## Homo sapiens Pannexin-2 (PANX2)

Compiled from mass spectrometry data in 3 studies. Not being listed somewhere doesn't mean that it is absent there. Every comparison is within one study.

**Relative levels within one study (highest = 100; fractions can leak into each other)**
biliary tract cancer cell lines 100, bone cancer cell lines 44, central nervous system cancer cell lines 26, liver cancer cell lines 19, down to haematopoietic and lymphoid cancer cell lines 3

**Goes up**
primary human brain astrocytes cultured from healthy cortical tissue | SARS-CoV-2 infection vs mock | 3.2-fold (n=3)
primary human brain astrocytes cultured from healthy cortical tissue | HIV-1 and SARS-CoV-2 co-infection vs mock | 2.8-fold (n=3)
human iPSC-derived cardiomyocytes | day 60 vs day 5 of maturation, cTnC D65A mutant | quantified only in D65A day 60 flat (n=3)